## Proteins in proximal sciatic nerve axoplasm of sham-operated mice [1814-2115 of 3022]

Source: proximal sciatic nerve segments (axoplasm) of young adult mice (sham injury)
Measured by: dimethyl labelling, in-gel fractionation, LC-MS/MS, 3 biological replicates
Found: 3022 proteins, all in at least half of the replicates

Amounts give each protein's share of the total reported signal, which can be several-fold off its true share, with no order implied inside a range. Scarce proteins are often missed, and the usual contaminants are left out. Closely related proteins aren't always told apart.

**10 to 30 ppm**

| gene or accession | accession | protein name |
| --- | --- | --- |
| Abcf1 | Q6P542 | ATP-binding cassette sub-family F member 1 |
| Acsbg1 | Q99PU5 | Long-chain-fatty-acid--CoA ligase ACSBG1 |
| Adrm1 | Q9JKV1 | Proteasomal ubiquitin receptor ADRM1 |
| Afap1l2 | Q5DTU0 | Actin filament-associated protein 1-like 2 |
| Afm | O89020 | Afamin |
| Agfg2 | Q80WC7 | Arf-GAP domain and FG repeat-containing protein 2 |
| Ahsa2 | Q8N9S3 | Activator of 90 kDa heat shock protein ATPase homolog 2 |
| Akt1 | P31750 | RAC-alpha serine/threonine-protein kinase |
| Ampd2 | Q9DBT5 | AMP deaminase 2 |
| Ang | P21570 | Angiogenin |
| Ank1 | Q02357 | Ankyrin-1 |
| Anks1a | P59672 | Ankyrin repeat and SAM domain-containing protein 1A |
| Ap3b2 | Q9JME5 | AP-3 complex subunit beta-2 |
| Apip | Q9WVQ5 | Methylthioribulose-1-phosphate dehydratase |
| Arg1 | Q61176 | Arginase-1 |
| Arhgef7 | Q9ES28 | Rho guanine nucleotide exchange factor 7 |
| Arl1 | P61211 | ADP-ribosylation factor-like protein 1 |
| Armc1 | Q9D7A8 | Armadillo repeat-containing protein 1 |
| Arpp19 | P56212 | cAMP-regulated phosphoprotein 19 |
| Asns | Q61024 | Asparagine synthetase [glutamine-hydrolyzing] |
| Atg5 | Q99J83 | Autophagy protein 5 |
| Atg7 | Q9D906 | Ubiquitin-like modifier-activating enzyme ATG7 |
| Babam2 | Q8K3W0 | BRISC and BRCA1-A complex member 2 |
| Banf1 | O54962 | Barrier-to-autointegration factor |
| Bicd2 | Q921C5 | Protein bicaudal D homolog 2 |
| Birc6 | O88738 | Dual E2 ubiquitin-conjugating enzyme/E3 ubiquitin-protein ligase BIRC6 |
| Bola1 | Q9D8S9 | BolA-like protein 1 |
| Borcs5 | Q9D920 | BLOC-1-related complex subunit 5 |
| Bpgm | P15327 | Bisphosphoglycerate mutase |
| Brap | Q99MP8 | BRCA1-associated protein |
| Brk1 | Q91VR8 | Protein BRICK1 |
| Bud31 | Q6PGH1 | Protein BUD31 homolog |
| C5 | P06684 | Complement C5 |
| Camk1 | Q91YS8 | Calcium/calmodulin-dependent protein kinase type 1 |
| Camp | P51437 | Cathelicidin antimicrobial peptide |
| Casp3 | P70677 | Caspase-3 |
| Cbr2 | P08074 | Carbonyl reductase [NADPH] 2 |
| Cbr3 | Q8K354 | Carbonyl reductase [NADPH] 3 |
| Ccdc50 | Q810U5 | Coiled-coil domain-containing protein 50 |
| Ccdc91 | Q9D8L5 | Coiled-coil domain-containing protein 91 |
| Ccdc92 | Q8VDN4 | Coiled-coil domain-containing protein 92 |
| Cdh13 | Q9WTR5 | Cadherin-13 |
| Cert1 | Q9EQG9 | Ceramide transfer protein |
| Cfap36 | Q8C6E0 | Cilia- and flagella-associated protein 36 |
| Cfd | P03953 | Complement factor D |
| Cggbp1 | Q8BHG9 | CGG triplet repeat-binding protein 1 |
| Chadl | E9Q7T7 | Chondroadherin-like protein |
| Chkb | O55229 | Choline/ethanolamine kinase |
| Chmp2a | Q9DB34 | Charged multivesicular body protein 2a |
| Cldn1 | O88551 | Claudin-1 |
| Copz1 | P61924 | Coatomer subunit zeta-1 |
| Cox4i1 | P19783 | Cytochrome c oxidase subunit 4 isoform 1, mitochondrial |
| Cpsf6 | Q6NVF9 | Cleavage and polyadenylation specificity factor subunit 6 |
| Crmp1 | P97427 | Dihydropyrimidinase-related protein 1 |
| Crot | Q9DC50 | Peroxisomal carnitine O-octanoyltransferase |
| Ctss | O70370 | Cathepsin S |
| Cyfip2 | Q5SQX6 | Cytoplasmic FMR1-interacting protein 2 |
| Dcun1d2 | Q8BZJ7 | DCN1-like protein 2 |
| Ddi2 | A2ADY9 | Protein DDI1 homolog 2 |
| Ddx19a | Q61655 | ATP-dependent RNA helicase DDX19A |
| Ddx3y | Q62095 | ATP-dependent RNA helicase DDX3Y |
| Dennd10 | Q9D8N2 | DENN domain-containing protein 10 |
| Dld | O08749 | Dihydrolipoyl dehydrogenase, mitochondrial |
| Dlg1 | Q811D0 | Disks large homolog 1 |
| Dnajb2 | Q9QYI5 | DnaJ homolog subfamily B member 2 |
| Dnajc7 | Q9QYI3 | DnaJ homolog subfamily C member 7 |
| Dpp8 | Q80YA7 | Dipeptidyl peptidase 8 |
| Dpt | Q9QZZ6 | Dermatopontin |
| Efl1 | Q8C0D5 | Elongation factor-like GTPase 1 |
| Egfr | Q01279 | Epidermal growth factor receptor |
| Eif2b5 | Q8CHW4 | Translation initiation factor eIF2B subunit epsilon |
| ENSMUSP00000002839 | ENSMUSP00000002839 |  |
| ENSMUSP00000006462 | ENSMUSP00000006462 |  |
| ENSMUSP00000008131 | ENSMUSP00000008131 |  |
| ENSMUSP00000020153 | ENSMUSP00000020153 |  |
| ENSMUSP00000020285 | ENSMUSP00000020285 |  |
| ENSMUSP00000020289 | ENSMUSP00000020289 |  |
| ENSMUSP00000021062 | ENSMUSP00000021062 |  |
| ENSMUSP00000021497 | ENSMUSP00000021497 |  |
| ENSMUSP00000021806 | ENSMUSP00000021806 |  |
| ENSMUSP00000025354 | ENSMUSP00000025354 |  |
| ENSMUSP00000026506 | ENSMUSP00000026506 |  |
| ENSMUSP00000035610 | ENSMUSP00000035610 |  |
| ENSMUSP00000039114 | ENSMUSP00000039114 |  |
| ENSMUSP00000048345 | ENSMUSP00000048345 |  |
| ENSMUSP00000048696 | ENSMUSP00000048696 |  |
| ENSMUSP00000050088 | ENSMUSP00000050088 |  |
| ENSMUSP00000064699 | ENSMUSP00000064699 |  |
| ENSMUSP00000078945 | ENSMUSP00000078945 |  |
| ENSMUSP00000087756 | ENSMUSP00000087756 |  |
| ENSMUSP00000097065 | ENSMUSP00000097065 |  |
| ENSMUSP00000098687 | ENSMUSP00000098687 |  |
| ENSMUSP00000099788 | ENSMUSP00000099788 |  |
| ENSMUSP00000100104 | ENSMUSP00000100104 |  |
| ENSMUSP00000102602 | ENSMUSP00000102602 |  |
| ENSMUSP00000104778 | ENSMUSP00000104778 |  |
| ENSMUSP00000105416 | ENSMUSP00000105416 |  |
| ENSMUSP00000105783 | ENSMUSP00000105783 |  |
| ENSMUSP00000106969 | ENSMUSP00000106969 |  |
| ENSMUSP00000109110 | ENSMUSP00000109110 |  |
| ENSMUSP00000109357 | ENSMUSP00000109357 |  |
| ENSMUSP00000110828 | ENSMUSP00000110828 |  |
| ENSMUSP00000111339 | ENSMUSP00000111339 |  |
| ENSMUSP00000112174 | ENSMUSP00000112174 |  |
| ENSMUSP00000124690 | ENSMUSP00000124690 |  |
| ENSMUSP00000133499 | ENSMUSP00000133499 |  |
| ENSMUSP00000133806 | ENSMUSP00000133806 |  |
| Erh | P84089 | Enhancer of rudimentary homolog |
| Exoc8 | Q6PGF7 | Exocyst complex component 8 |
| Fap | P97321 | Prolyl endopeptidase FAP |
| Fbln2 | P37889 | Fibulin-2 |
| Frzb | P97401 | Secreted frizzled-related protein 3 |
| Gabarap | Q9DCD6 | Gamma-aminobutyric acid receptor-associated protein |
| Gabarapl1 | Q8R3R8 | Gamma-aminobutyric acid receptor-associated protein-like 1 |
| Gap43 | P06837 | Neuromodulin |
| Gca | Q8VC88 | Grancalcin |
| Gcc2 | Q8CHG3 | GRIP and coiled-coil domain-containing protein 2 |
| Gcn1 | E9PVA8 | Stalled ribosome sensor GCN1 |
| Gfpt1 | P47856 | Glutamine--fructose-6-phosphate aminotransferase [isomerizing] 1 |
| Glud1 | P26443 | Glutamate dehydrogenase 1, mitochondrial |
| Gmppa | Q922H4 | Mannose-1-phosphate guanylyltransferase regulatory subunit alpha |
| Gna13 | P27601 | Guanine nucleotide-binding protein subunit alpha-13 |
| Gng2 | P63213 | Guanine nucleotide-binding protein G(I)/G(S)/G(O) subunit gamma-2 |
| Golph3 | Q9CRA5 | Golgi phosphoprotein 3 |
| Gpcpd1 | Q8C0L9 | Glycerophosphocholine phosphodiesterase GPCPD1 |
| Grk2 | Q99MK8 | Beta-adrenergic receptor kinase 1 |
| Gstt2 | Q61133 | Glutathione S-transferase theta-2 |
| Gulp1 | Q8K2A1 | PTB domain-containing engulfment adapter protein 1 |
| Hadha | Q8BMS1 | Trifunctional enzyme subunit alpha, mitochondrial |
| Hip1r | Q9JKY5 | Huntingtin-interacting protein 1-related protein |
| Hmox1 | P14901 | Heme oxygenase 1 |
| Hnrnpk | P61979 | Heterogeneous nuclear ribonucleoprotein K |
| Hsd17b11 | Q9EQ06 | Estradiol 17-beta-dehydrogenase 11 |
| Hspb8 | Q9JK92 | Heat shock protein beta-8 |
| Hspbp1 | Q99P31 | Hsp70-binding protein 1 |
| Hspd1 | P63038 | 60 kDa heat shock protein, mitochondrial |
| Ifrd1 | P19182 | Interferon-related developmental regulator 1 |
| Igfbp7 | Q61581 | Insulin-like growth factor-binding protein 7 |
| Impact | O55091 | Protein IMPACT |
| Impdh2 | P24547 | Inosine-5'-monophosphate dehydrogenase 2 |
| Inhca | Q9DBD0 | Inhibitor of carbonic anhydrase |
| Inmt | P40936 | Indolethylamine N-methyltransferase |
| Ipo4 | Q8VI75 | Importin-4 |
| Itga1 | Q3V3R4 | Integrin alpha-1 |
| Itgav | P43406 | Integrin alpha-V |
| Itsn1 | Q9Z0R4 | Intersectin-1 |
| Jam3 | Q9D8B7 | Junctional adhesion molecule C |
| Kcnab2 | P62482 | Voltage-gated potassium channel subunit beta-2 |
| Khdrbs1 | Q60749 | KH domain-containing, RNA-binding, signal transduction-associated protein 1 |
| Kif2a | P28740 | Kinesin-like protein KIF2A |
| Kpna1 | Q60960 | Importin subunit alpha-5 |
| Kras | P32883 | GTPase KRas |
| Lamp1 | P11438 | Lysosome-associated membrane glycoprotein 1 |
| Lbp | Q61805 | Lipopolysaccharide-binding protein |
| Lima1 | Q9ERG0 | LIM domain and actin-binding protein 1 |
| Loxl3 | Q9Z175 | Lysyl oxidase homolog 3 |
| Lsm7 | Q9CQQ8 | U6 snRNA-associated Sm-like protein LSm7 |
| Lsp1 | P19973 | Lymphocyte-specific protein 1 |
| Map2 | P20357 | Microtubule-associated protein 2 |
| Mfap4 | Q9D1H9 | Microfibril-associated glycoprotein 4 |
| Mien1 | Q9CQ86 | Migration and invasion enhancer 1 |
| Mocs3 | A2BDX3 | Adenylyltransferase and sulfurtransferase MOCS3 |
| Mon2 | Q80TL7 | Protein MON2 homolog |
| Mrc2 | Q64449 | C-type mannose receptor 2 |
| Mybbp1a | Q7TPV4 | Myb-binding protein 1A |
| Myl6 | Q60605 | Myosin light polypeptide 6 |
| Naprt | Q8CC86 | Nicotinate phosphoribosyltransferase |
| Ncs1 | Q8BNY6 | Neuronal calcium sensor 1 |
| Nek1 | P51954 | Serine/threonine-protein kinase Nek1 |
| Nisch | Q80TM9 | Nischarin |
| Nln | Q91YP2 | Neurolysin, mitochondrial |
| Npc2 | Q9Z0J0 | NPC intracellular cholesterol transporter 2 |
| Nrcam | Q810U4 | Neuronal cell adhesion molecule |
| Nt5c3a | Q9D020 | Cytosolic 5'-nucleotidase 3A |
| Nub1 | P54729 | NEDD8 ultimate buster 1 |
| Nudt16 | Q6P3D0 | U8 snoRNA-decapping enzyme |
| Nudt5 | Q9JKX6 | ADP-sugar pyrophosphatase |
| Nudt9 | Q8BVU5 | ADP-ribose pyrophosphatase, mitochondrial |
| Ogfr | Q99PG2 | Opioid growth factor receptor |
| Ogt | Q8CGY8 | UDP-N-acetylglucosamine--peptide N-acetylglucosaminyltransferase 110 kDa subunit |
| Optn | Q8K3K8 | Optineurin |
| Orm1 | Q60590 | Alpha-1-acid glycoprotein 1 |
| Osbpl6 | Q8BXR9 | Oxysterol-binding protein-related protein 6 |
| Osbpl9 | A2A8Z1 | Oxysterol-binding protein-related protein 9 |
| Paip1 | Q8VE62 | Polyadenylate-binding protein-interacting protein 1 |
| Palld | Q9ET54 | Palladin |
| Paox | Q8C0L6 | Peroxisomal N(1)-acetyl-spermine/spermidine oxidase |
| Pbdc1 | Q9D0B6 | Protein PBDC1 |
| Pcbp3 | P57722 | Poly(rC)-binding protein 3 |
| Pdha1 | P35486 | Pyruvate dehydrogenase E1 component subunit alpha, somatic form, mitochondrial |
| Phospho1 | Q8R2H9 | Phosphoethanolamine/phosphocholine phosphatase |
| Plin4 | O88492 | Perilipin-4 |
| Pnpo | Q91XF0 | Pyridoxine-5'-phosphate oxidase |
| Podn | Q7TQ62 | Podocan |
| Ppih | Q9D868 | Peptidyl-prolyl cis-trans isomerase H |
| Ppm1g | Q61074 | Protein phosphatase 1G |
| Ppp1r12b | Q8BG95 | Protein phosphatase 1 regulatory subunit 12B |
| Ppp2r5a | Q6PD03 | Serine/threonine-protein phosphatase 2A 56 kDa regulatory subunit alpha isoform |
| Ppp3ca | P63328 | Protein phosphatase 3 catalytic subunit alpha |
| Ppp4c | P97470 | Serine/threonine-protein phosphatase 4 catalytic subunit |
| Ppp6r1 | Q7TSI3 | Serine/threonine-protein phosphatase 6 regulatory subunit 1 |
| Prkab2 | Q6PAM0 | 5'-AMP-activated protein kinase subunit beta-2 |
| Prnp | P04925 | Major prion protein |
| Prpf8 | Q99PV0 | Pre-mRNA-processing-splicing factor 8 |
| Prrc1 | Q3UPH1 | Protein PRRC1 |
| Psmg2 | Q9EST4 | Proteasome assembly chaperone 2 |
| Ptn | P63089 | Pleiotrophin |
| Ptp4a2 | O70274 | Protein tyrosine phosphatase type IVA 2 |
| Ptpdc1 | Q6NZK8 | Protein tyrosine phosphatase domain-containing protein 1 |
| Ptpn6 | P29351 | Tyrosine-protein phosphatase non-receptor type 6 |
| Qprt | Q91X91 | Nicotinate-nucleotide pyrophosphorylase [carboxylating] |
| Rab4b | Q91ZR1 | Ras-related protein Rab-4B |
| Rab6b | P61294 | Ras-related protein Rab-6B |
| Rabep2 | Q91WG2 | Rab GTPase-binding effector protein 2 |
| Ranbp3 | Q9CT10 | Ran-binding protein 3 |
| Rangap1 | P46061 | Ran GTPase-activating protein 1 |
| Rap1a | P62835 | Ras-related protein Rap-1A |
| Rap1gap | A2ALS5 | Rap1 GTPase-activating protein 1 |
| Rap2a | Q80ZJ1 | Ras-related protein Rap-2a |
| Rbbp4 | Q60972 | Histone-binding protein RBBP4 |
| Rbbp7 | Q60973 | Histone-binding protein RBBP7 |
| Rbm8a | Q9CWZ3 | RNA-binding protein 8A |
| Rcn3 | Q8BH97 | Reticulocalbin-3 |
| Renbp | P82343 | N-acylglucosamine 2-epimerase |
| Reps1 | O54916 | RalBP1-associated Eps domain-containing protein 1 |
| Rhoa | Q9QUI0 | Transforming protein RhoA |
| Rhoc | Q62159 | Rho-related GTP-binding protein RhoC |
| Ric8a | Q3TIR3 | Chaperone Ric-8A |
| Rigi | Q6Q899 | Antiviral innate immune response receptor RIG-I |
| Rilpl1 | Q9JJC6 | RILP-like protein 1 |
| Rimoc1 | Q8BR90 | RAB7A-interacting MON1-CCZ1 complex subunit 1 |
| Rock1 | P70335 | Rho-associated protein kinase 1 |
| Rogdi | Q3TDK6 | Protein rogdi homolog |
| Rpa2 | Q62193 | Replication protein A 32 kDa subunit |
| Rpa3 | Q9CQ71 | Replication protein A 14 kDa subunit |
| Rpe | Q8VEE0 | Ribulose-phosphate 3-epimerase |
| Rpl13 | P47963 | Large ribosomal subunit protein eL13 |
| Rpl14 | Q9CR57 | Large ribosomal subunit protein eL14 |
| Rpl15 | Q9CZM2 | Large ribosomal subunit protein eL15 |
| Rpl21 | O09167 | Large ribosomal subunit protein eL21 |
| Rpl27a | P14115 | Large ribosomal subunit protein uL15 |
| Rpl28 | P41105 | Large ribosomal subunit protein eL28 |
| Rpl29 | P47915 | Large ribosomal subunit protein eL29 |
| Rpl32 | P62911 | Large ribosomal subunit protein eL32 |
| Rpl38 | Q9JJI8 | Large ribosomal subunit protein eL38 |
| Rpl6 | P47911 | Large ribosomal subunit protein eL6 |
| Rpl7a | P12970 | Large ribosomal subunit protein eL8 |
| Rprd1b | Q9CSU0 | Regulation of nuclear pre-mRNA domain-containing protein 1B |
| Rps2 | P25444 | Small ribosomal subunit protein uS5 |
| Rps27 | Q6ZWU9 | Small ribosomal subunit protein eS27 |
| Rps29 | P62274 | Small ribosomal subunit protein uS14 |
| Rwdd1 | Q9CQK7 | RWD domain-containing protein 1 |
| Sf3b2 | Q3UJB0 | Splicing factor 3B subunit 2 |
| Shoc2 | O88520 | Leucine-rich repeat protein SHOC-2 |
| Smad4 | P97471 | Mothers against decapentaplegic homolog 4 |
| Smap1 | Q91VZ6 | Stromal membrane-associated protein 1 |
| Smurf1/Smurf2 | Q9CUN6 | E3 ubiquitin-protein ligase SMURF1 |
| Smyd5 | Q3TYX3 | Protein-lysine N-trimethyltransferase SMYD5 |
| Snap25 | P60879 | Synaptosomal-associated protein 25 |
| Snap29 | Q9ERB0 | Synaptosomal-associated protein 29 |
| Snapin | Q9Z266 | SNARE-associated protein Snapin |
| Snrnp200 | Q6P4T2 | U5 small nuclear ribonucleoprotein 200 kDa helicase |
| Snrnp70 | Q62376 | U1 small nuclear ribonucleoprotein 70 kDa |
| Snrpc | Q62241 | U1 small nuclear ribonucleoprotein C |
| Snx17 | Q8BVL3 | Sorting nexin-17 |
| Spock2 | Q9ER58 | Testican-2 |
| Srp14 | P16254 | Signal recognition particle 14 kDa protein |
| Srp68 | Q8BMA6 | Signal recognition particle subunit SRP68 |
| Srp9 | P49962 | Signal recognition particle 9 kDa protein |
| Srsf10 | Q9R0U0 | Serine/arginine-rich splicing factor 10 |
| Stam2 | O88811 | Signal transducing adapter molecule 2 |
| Stat6 | P52633 | Signal transducer and transcription activator 6 |
| Stk38 | Q91VJ4 | Serine/threonine-protein kinase 38 |
| Stmn3 | O70166 | Stathmin-3 |
| Strn3 | Q9ERG2 | Striatin-3 |
| Stx12 | Q9ER00 | Syntaxin-12 |
| Tial1 | P70318 | Nucleolysin TIAR |
| Tle3 | Q08122 | Transducin-like enhancer protein 3 |
| Tmed9 | Q99KF1 | Transmembrane emp24 domain-containing protein 9 |
| Tnpo3 | Q6P2B1 | Transportin-3 |
| Tppp | Q7TQD2 | Tubulin polymerization-promoting protein |
| Trappc3 | O55013 | Trafficking protein particle complex subunit 3 |
| Trip6 | Q9Z1Y4 | Thyroid receptor-interacting protein 6 |
| Trmt112 | Q9DCG9 | Multifunctional methyltransferase subunit TRM112-like protein |
| Txndc5 | Q91W90 | Thioredoxin domain-containing protein 5 |
| U2af1 | Q9D883 | Splicing factor U2AF 35 kDa subunit |
| Ubac1 | Q8VDI7 | Ubiquitin-associated domain-containing protein 1 |
| Ube2d1 | P61080 | Ubiquitin-conjugating enzyme E2 D1 |
| Ube2r2 | Q6ZWZ2 | Ubiquitin-conjugating enzyme E2 R2 |
| Ube3c | Q80U95 | Ubiquitin-protein ligase E3C |
| Ube4a | E9Q735 | Ubiquitin conjugation factor E4 A |
| Ugdh | O70475 | UDP-glucose 6-dehydrogenase |
| Umps | P13439 | Uridine 5'-monophosphate synthase |
| Washc2 | Q6PGL7 | WASH complex subunit 2 |
| Wdr82 | Q8BFQ4 | WD repeat-containing protein 82 |
| Wipi2 | Q80W47 | WD repeat domain phosphoinositide-interacting protein 2 |
| Xpot | Q9CRT8 | Exportin-T |
| Yap1 | P46938 | Transcriptional coactivator YAP1 |
| Ybx3 | Q9JKB3 | Y-box-binding protein 3 |
| Zc2hc1a | Q8BJH1 | Zinc finger C2HC domain-containing protein 1A |
| Zc3h15 | Q3TIV5 | Zinc finger CCCH domain-containing protein 15 |
| Znf207 | Q9JMD0 | BUB3-interacting and GLEBS motif-containing protein ZNF207 |